## Arabidopsis thaliana Homocysteine S-methyltransferase 2 (HMT-2) [Q9M1W4]

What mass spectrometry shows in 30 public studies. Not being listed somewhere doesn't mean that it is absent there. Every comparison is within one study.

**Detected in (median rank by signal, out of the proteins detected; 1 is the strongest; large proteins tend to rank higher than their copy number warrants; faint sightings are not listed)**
  cell suspension culture: no. 1200 of 4800 (1 study)
  cultured cells: no. 1300 of 3500 (3 studies, 740 to 1400)
  seed: no. 2400 of 7800 (1 study)
  root: no. 2300 of 6600 (5 studies, 1200 to 3000)
  leaf: no. 1800 of 3300 (2 studies, 1600 to 1900)
  seedling: no. 2300 of 5200 (10 studies, middle half 1600 to 3000)
  whole plant: no. 2800 of 7700 (2 studies, 1400 to 4100)
  dry seed: no. 2000 of 2800 (1 study)
  shoot: no. 2900 of 6000 (3 studies, 2000 to 3100)
  mature pollen: no. 2300 of 3700 (1 study)

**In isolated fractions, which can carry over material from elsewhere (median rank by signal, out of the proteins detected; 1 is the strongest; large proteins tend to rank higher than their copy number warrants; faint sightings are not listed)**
  cultured cells, clathrin-coated vesicles: no. 730 of 3400 (1 study)
  cell suspension culture, soluble fraction: no. 990 of 6000 (1 study)
  seed, monosomes: no. 1700 of 5900 (1 study)

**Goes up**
  Arabidopsis thaliana plants | carbon starvation vs control with carbon, in atg7 knockout | 1.8× (n=4)

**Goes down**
  leaves of 28-day-old Arabidopsis thaliana plants | pNHP1 line vs wild type | 1.8× (n=3)
  leaves of 28-day-old Arabidopsis thaliana plants | pNHP2 line vs wild type | 1.6× (n=3)
  whole Arabidopsis thaliana plants | var1-1 mutant vs wild type, under cold stress at 12 °C | 1.8× (n=3)

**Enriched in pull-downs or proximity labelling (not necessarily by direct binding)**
  anti-GFP pull-downs from nuclei-enriched leaf fractions of Arabidopsis thaliana plants infiltrated with Pseudomonas syringae pv. tomato DC3000 avrRps4 | EDS1-YFP pull-down vs TRB1-GFP pull-down | 5.4× (n=4)